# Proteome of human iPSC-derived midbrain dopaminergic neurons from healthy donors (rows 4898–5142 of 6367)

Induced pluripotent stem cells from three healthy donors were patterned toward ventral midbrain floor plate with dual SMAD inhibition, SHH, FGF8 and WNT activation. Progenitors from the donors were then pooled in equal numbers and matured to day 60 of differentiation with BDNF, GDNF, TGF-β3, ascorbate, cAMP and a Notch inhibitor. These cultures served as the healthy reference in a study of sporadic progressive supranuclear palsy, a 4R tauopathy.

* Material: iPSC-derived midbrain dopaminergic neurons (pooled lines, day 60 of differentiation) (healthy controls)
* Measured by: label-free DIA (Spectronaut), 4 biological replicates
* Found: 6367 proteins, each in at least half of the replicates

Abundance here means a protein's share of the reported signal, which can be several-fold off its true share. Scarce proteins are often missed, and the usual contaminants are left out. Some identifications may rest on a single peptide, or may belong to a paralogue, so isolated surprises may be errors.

MANBAL (Protein MANBAL): 12 ppm; TUBG1 (Tubulin gamma-1 chain): 12 ppm; DUS2 (tRNA-dihydrouridine(20) synthase [NAD(P)+]-like): 12 ppm; SPINT1 (Kunitz-type protease inhibitor 1): 12 ppm; GBA2 (Non-lysosomal glucosylceramidase): 12 ppm; PGS1 (CDP-diacylglycerol--glycerol-3-phosphate 3-phosphatidyltransferase, mitochondrial): 12 ppm; TIMM10B (Mitochondrial import inner membrane translocase subunit Tim10 B): 12 ppm; SENP3 (Sentrin-specific protease 3): 12 ppm; TCEAL1 (Transcription elongation factor A protein-like 1): 12 ppm; F3 (Tissue factor): 12 ppm; ENDOG (Endonuclease G, mitochondrial): 12 ppm; TBC1D10B (TBC1 domain family member 10B): 12 ppm; ACVR2A (Activin receptor type-2A): 12 ppm; CLSTN2 (Calsyntenin-2): 12 ppm; D2HGDH (D-2-hydroxyglutarate dehydrogenase, mitochondrial): 12 ppm.
LETMD1 (LETM1 domain-containing protein 1): 12 ppm; FRRS1L (DOMON domain-containing protein FRRS1L): 12 ppm; AKAP8 (A-kinase anchor protein 8): 12 ppm; ARHGAP5 (Rho GTPase-activating protein 5): 12 ppm; RBBP5 (Retinoblastoma-binding protein 5): 12 ppm; CDH4 (Cadherin-4): 12 ppm; PTPMT1 (Phosphatidylglycerophosphatase and protein-tyrosine phosphatase 1): 12 ppm; MAMDC2 (MAM domain-containing protein 2): 12 ppm; GRID1 (Glutamate receptor ionotropic, delta-1): 12 ppm; RANBP9 (Ran-binding protein 9): 12 ppm; NEK6 (Serine/threonine-protein kinase Nek6): 12 ppm; FOXP4 (Forkhead box protein P4): 12 ppm; METTL2B (tRNA N(3)-cytidine methyltransferase METTL2B): 12 ppm; CUX1 (Homeobox protein cut-like 1): 12 ppm; HEXIM1 (Protein HEXIM1): 12 ppm.
MACO1 (Macoilin): 12 ppm; AQP1 (Aquaporin-1): 12 ppm; AP3M2 (AP-3 complex subunit mu-2): 12 ppm; RFC3 (Replication factor C subunit 3): 12 ppm; ADGRG1 (Adhesion G-protein coupled receptor G1): 12 ppm; SLC35F1 (Solute carrier family 35 member F1): 12 ppm; EXD2 (Exonuclease 3'-5' domain-containing protein 2): 12 ppm; TMEM19 (Transmembrane protein 19): 12 ppm; AGPAT3 (1-acyl-sn-glycerol-3-phosphate acyltransferase gamma): 12 ppm; RAPGEF2 (Rap guanine nucleotide exchange factor 2): 12 ppm; OPLAH (5-oxoprolinase): 12 ppm; CHM (Rab proteins geranylgeranyltransferase component A 1): 12 ppm; MFAP1 (Microfibrillar-associated protein 1): 12 ppm; MSRA (Mitochondrial peptide methionine sulfoxide reductase): 12 ppm; PDZD8 (PDZ domain-containing protein 8): 12 ppm.
ASL (Argininosuccinate lyase): 12 ppm; MID1 (E3 ubiquitin-protein ligase Midline-1): 12 ppm; RUNDC3B (RUN domain-containing protein 3B): 12 ppm; ATRX (Transcriptional regulator ATRX): 12 ppm; OFD1 (Centriole and centriolar satellite protein OFD1): 12 ppm; C1orf50 (Uncharacterized protein C1orf50): 12 ppm; UBR7 (Putative E3 ubiquitin-protein ligase UBR7): 12 ppm; COQ7 (NADPH-dependent 3-demethoxyubiquinone 3-hydroxylase, mitochondrial): 12 ppm; SUN1 (SUN domain-containing protein 1): 12 ppm; VASH1 (Tubulinyl-Tyr carboxypeptidase 1): 12 ppm; ARHGAP23 (Rho GTPase-activating protein 23): 12 ppm; PPP4R2 (Serine/threonine-protein phosphatase 4 regulatory subunit 2): 12 ppm; JAK1 (Tyrosine-protein kinase JAK1): 12 ppm; NCEH1 (Neutral cholesterol ester hydrolase 1): 12 ppm; OGFOD1 (Prolyl 3-hydroxylase OGFOD1): 12 ppm.
ACBD5 (Acyl-CoA-binding domain-containing protein 5): 12 ppm; TUBA3E (Tubulin alpha-3E chain): 12 ppm; CNR1 (Cannabinoid receptor 1): 12 ppm; FBXO22 (F-box only protein 22): 12 ppm; ADGRG2 (Adhesion G-protein coupled receptor G2): 12 ppm; TMEM231 (Transmembrane protein 231): 12 ppm; GLYR1 (Cytokine-like nuclear factor N-PAC): 12 ppm; CNNM4 (Metal transporter CNNM4): 12 ppm; PEMT (Phosphatidylethanolamine N-methyltransferase): 12 ppm; TRRAP (Transformation/transcription domain-associated protein): 12 ppm; RARS2 (Probable arginine--tRNA ligase, mitochondrial): 12 ppm; MARS2 (Methionine--tRNA ligase, mitochondrial): 12 ppm; UBTD2 (Ubiquitin domain-containing protein 2): 12 ppm; DIPK2A (Divergent protein kinase domain 2A): 12 ppm; DHPS (Deoxyhypusine synthase): 12 ppm.
WDR41 (WD repeat-containing protein 41): 12 ppm; SHC1 (SHC-transforming protein 1): 12 ppm; VMA21 (Vacuolar ATPase assembly integral membrane protein VMA21): 12 ppm; CCDC134 (Coiled-coil domain-containing protein 134): 12 ppm; DGAT1 (Diacylglycerol O-acyltransferase 1): 12 ppm; LEPROTL1 (Leptin receptor overlapping transcript-like 1): 12 ppm; TTC7B (Tetratricopeptide repeat protein 7B): 12 ppm; IMPACT (Protein IMPACT): 12 ppm; TTYH2 (Protein tweety homolog 2): 12 ppm; NDUFAF1 (Complex I intermediate-associated protein 30, mitochondrial): 12 ppm; PAAF1 (Proteasomal ATPase-associated factor 1): 12 ppm; MIF4GD (MIF4G domain-containing protein): 12 ppm; THOC6 (THO complex subunit 6): 12 ppm; AUP1 (Lipid droplet-regulating VLDL assembly factor AUP1): 12 ppm; ADAM22 (Disintegrin and metalloproteinase domain-containing protein 22): 12 ppm.
PPTC7 (Protein phosphatase PTC7 homolog): 12 ppm; PHF6 (PHD finger protein 6): 12 ppm; MBP (Myelin basic protein): 12 ppm; TOR1B (Torsin-1B): 12 ppm; MINK1 (Misshapen-like kinase 1): 12 ppm; MAGI2 (Membrane-associated guanylate kinase, WW and PDZ domain-containing protein 2): 12 ppm; EXOSC9 (Exosome complex component RRP45): 12 ppm; PCBP4 (Poly(rC)-binding protein 4): 12 ppm; PTP4A1 (Protein tyrosine phosphatase type IVA 1): 12 ppm; CEMIP2 (Cell surface hyaluronidase CEMIP2): 12 ppm; ZNRF2 (E3 ubiquitin-protein ligase ZNRF2): 12 ppm; MAPK15 (Mitogen-activated protein kinase 15): 12 ppm; WIPI2 (WD repeat domain phosphoinositide-interacting protein 2): 12 ppm; TAF15 (TATA-binding protein-associated factor 2N): 12 ppm; IFT43 (Intraflagellar transport protein 43 homolog): 12 ppm.
CCM2 (Cerebral cavernous malformations 2 protein): 12 ppm; ANGPTL2 (Angiopoietin-related protein 2): 12 ppm; DMAC2L (ATP synthase subunit s, mitochondrial): 12 ppm; MLST8 (Target of rapamycin complex subunit LST8): 11 ppm; COMTD1 (Catechol O-methyltransferase domain-containing protein 1): 11 ppm; ARHGDIB (Rho GDP-dissociation inhibitor 2): 11 ppm; CPZ (Carboxypeptidase Z): 11 ppm; FOXO1 (Forkhead box protein O1): 11 ppm; KIF1B (Kinesin-like protein KIF1B): 11 ppm; MUC13 (Mucin-13): 11 ppm; CARMIL2 (Capping protein, Arp2/3 and myosin-I linker protein 2): 11 ppm; COL9A2 (Collagen alpha-2(IX) chain): 11 ppm; NRBP2 (Nuclear receptor-binding protein 2): 11 ppm; NR3C1 (Glucocorticoid receptor): 11 ppm; RALGPS2 (Ras-specific guanine nucleotide-releasing factor RalGPS2): 11 ppm.
ANKRD17 (Ankyrin repeat domain-containing protein 17): 11 ppm; CDK17 (Cyclin-dependent kinase 17): 11 ppm; RANGRF (Ran guanine nucleotide release factor): 11 ppm; ARSK (Arylsulfatase K): 11 ppm; FBXL16 (F-box/LRR-repeat protein 16): 11 ppm; SSH3 (Protein phosphatase Slingshot homolog 3): 11 ppm; SAP30 (Histone deacetylase complex subunit SAP30): 11 ppm; SUPV3L1 (ATP-dependent RNA helicase SUPV3L1, mitochondrial): 11 ppm; PSME4 (Proteasome activator complex subunit 4): 11 ppm; CSPG5 (Chondroitin sulfate proteoglycan 5): 11 ppm; MTPAP (Poly(A) RNA polymerase, mitochondrial): 11 ppm; SGSH (N-sulphoglucosamine sulphohydrolase): 11 ppm; CUEDC2 (CUE domain-containing protein 2): 11 ppm; YTHDC1 (YTH domain-containing protein 1): 11 ppm; GOSR1 (Golgi SNAP receptor complex member 1): 11 ppm.
MSTO1 (Protein misato homolog 1): 11 ppm; RND3 (Rho-related GTP-binding protein RhoE): 11 ppm; AKAP17A (A-kinase anchor protein 17A): 11 ppm; EYA3 (Protein phosphatase EYA3): 11 ppm; FIG4 (Polyphosphoinositide phosphatase): 11 ppm; FABP4 (Fatty acid-binding protein, adipocyte): 11 ppm; MTIF2 (Translation initiation factor IF-2, mitochondrial): 11 ppm; NECAB2 (N-terminal EF-hand calcium-binding protein 2): 11 ppm; MRPS5 (Small ribosomal subunit protein uS5m): 11 ppm; XPNPEP3 (Xaa-Pro aminopeptidase 3): 11 ppm; SS18L1 (Calcium-responsive transactivator): 11 ppm; BLOC1S5 (Biogenesis of lysosome-related organelles complex 1 subunit 5): 11 ppm; TMEM68 (DGAT1/2-independent enzyme synthesizing storage lipids): 11 ppm; RFC5 (Replication factor C subunit 5): 11 ppm; PARS2 (Probable proline--tRNA ligase, mitochondrial): 11 ppm.
AIF1L (Allograft inflammatory factor 1-like): 11 ppm; CSMD2 (CUB and sushi domain-containing protein 2): 11 ppm; SEPHS2 (Selenide, water dikinase 2): 11 ppm; STK11IP (Serine/threonine-protein kinase 11-interacting protein): 11 ppm; LOX (Protein-lysine 6-oxidase): 11 ppm; AGL (Glycogen debranching enzyme): 11 ppm; PCDHB2 (Protocadherin beta-2): 11 ppm; SPR (Sepiapterin reductase): 11 ppm; STK4 (Serine/threonine-protein kinase 4): 11 ppm; MCM2 (DNA replication licensing factor MCM2): 11 ppm; SORT1 (Sortilin): 11 ppm; MTA3 (Metastasis-associated protein MTA3): 11 ppm; DOCK11 (Dedicator of cytokinesis protein 11): 11 ppm; SIDT2 (SID1 transmembrane family member 2): 11 ppm; BBS2 (BBSome complex member BBS2): 11 ppm.
DYM (Dymeclin): 11 ppm; MPRIP (Myosin phosphatase Rho-interacting protein): 11 ppm; TSPYL4 (Testis-specific Y-encoded-like protein 4): 11 ppm; TOP2B (DNA topoisomerase 2-beta): 11 ppm; CMTR1 (Cap-specific mRNA (nucleoside-2'-O-)-methyltransferase 1): 11 ppm; SIK3 (Serine/threonine-protein kinase SIK3): 11 ppm; BBS9 (Protein PTHB1): 11 ppm; ELOF1 (Transcription elongation factor 1 homolog): 11 ppm; EMC4 (ER membrane protein complex subunit 4): 11 ppm; KAZN (Kazrin): 11 ppm; SNX7 (Sorting nexin-7): 11 ppm; UBXN2B (UBX domain-containing protein 2B): 11 ppm; GFM2 (Ribosome-releasing factor 2, mitochondrial): 11 ppm; PALM3 (Paralemmin-3): 11 ppm; CHST14 (Carbohydrate sulfotransferase 14): 11 ppm.
BROX (BRO1 domain-containing protein BROX): 11 ppm; CDK4 (Cyclin-dependent kinase 4): 11 ppm; B4GALT4 (Beta-1,4-galactosyltransferase 4): 11 ppm; CLDND1 (Claudin domain-containing protein 1): 11 ppm; PYCR3 (Pyrroline-5-carboxylate reductase 3): 11 ppm; NKIRAS2 (NF-kappa-B inhibitor-interacting Ras-like protein 2): 11 ppm; PLXNA2 (Plexin-A2): 11 ppm; CCDC80 (Coiled-coil domain-containing protein 80): 11 ppm; PUM2 (Pumilio homolog 2): 11 ppm; GTF2B (Transcription initiation factor IIB): 11 ppm; TRMT11 (tRNA (guanine(10)-N(2))-methyltransferase TRMT11): 11 ppm; MRTFB (Myocardin-related transcription factor B): 11 ppm; CXorf38 (Uncharacterized protein CXorf38): 11 ppm; AKR1C1 (Aldo-keto reductase family 1 member C1): 11 ppm; ABTB3 (Ankyrin repeat- and BTB/POZ domain-containing protein 3): 11 ppm.
EFEMP2 (EGF-containing fibulin-like extracellular matrix protein 2): 11 ppm; NHEJ1 (Non-homologous end-joining factor 1): 11 ppm; NFYA (Nuclear transcription factor Y subunit alpha): 11 ppm; RAB3IP (Rab-3A-interacting protein): 11 ppm; SULF1 (Extracellular sulfatase Sulf-1): 11 ppm; PROCR (Endothelial protein C receptor): 11 ppm; AS3MT (Arsenite methyltransferase): 11 ppm; PLXNA3 (Plexin-A3): 11 ppm; SOS1 (Son of sevenless homolog 1): 11 ppm; SLTM (SAFB-like transcription modulator): 11 ppm; CACNB3 (Voltage-dependent L-type calcium channel subunit beta-3): 11 ppm; CRYBA4 (Beta-crystallin A4): 11 ppm; TXNDC15 (Thioredoxin domain-containing protein 15): 11 ppm; FZD7 (Frizzled-7): 10 ppm; CHCHD4 (Mitochondrial intermembrane space import and assembly protein 40): 10 ppm.
TXNDC16 (Thioredoxin domain-containing protein 16): 10 ppm; FGD1 (FYVE, RhoGEF and PH domain-containing protein 1): 10 ppm; SPAG1 (Sperm-associated antigen 1): 10 ppm; HPF1 (Histone PARylation factor 1): 10 ppm; CDKN1C (Cyclin-dependent kinase inhibitor 1C): 10 ppm; NMT2 (Glycylpeptide N-tetradecanoyltransferase 2): 10 ppm; GPAT3 (Glycerol-3-phosphate acyltransferase 3): 10 ppm; PACSIN3 (Protein kinase C and casein kinase substrate in neurons protein 3): 10 ppm; DTNBP1 (Dysbindin): 10 ppm; PDSS2 (All trans-polyprenyl-diphosphate synthase PDSS2): 10 ppm; FBXO3 (F-box only protein 3): 10 ppm; CCDC32 (Coiled-coil domain-containing protein 32): 10 ppm; PRKCD (Protein kinase C delta type): 10 ppm; DNAJC1 (DnaJ homolog subfamily C member 1): 10 ppm; TRMT61A (tRNA (adenine(58)-N(1))-methyltransferase catalytic subunit TRMT61A): 10 ppm.
CHPF (Chondroitin sulfate synthase 2): 10 ppm; MINDY1 (Ubiquitin carboxyl-terminal hydrolase MINDY-1): 10 ppm; CDKN2AIPNL (CDKN2AIP N-terminal-like protein): 10 ppm; ITCH (E3 ubiquitin-protein ligase Itchy homolog): 10 ppm; YTHDF1 (YTH domain-containing family protein 1): 10 ppm; CCDC127 (Coiled-coil domain-containing protein 127): 10 ppm; RAB25 (Ras-related protein Rab-25): 10 ppm; TIMM29 (Mitochondrial import inner membrane translocase subunit Tim29): 10 ppm; HK2 (Hexokinase-2): 10 ppm; ATP2B3 (Plasma membrane calcium-transporting ATPase 3): 10 ppm; STAT5B (Signal transducer and activator of transcription 5B): 10 ppm; ISLR2 (Immunoglobulin superfamily containing leucine-rich repeat protein 2): 10 ppm; AQR (RNA helicase aquarius): 10 ppm; TMEM259 (Membralin): 10 ppm; SLMAP (Sarcolemmal membrane-associated protein): 10 ppm.
SMARCA1 (SWI/SNF-related matrix-associated actin-dependent regulator of chromatin subfamily A member 1): 10 ppm; NCKIPSD (NCK-interacting protein with SH3 domain): 10 ppm; RAPGEF1 (Rap guanine nucleotide exchange factor 1): 10 ppm; RBM5 (RNA-binding protein 5): 10 ppm; MCEE (Methylmalonyl-CoA epimerase, mitochondrial): 10 ppm.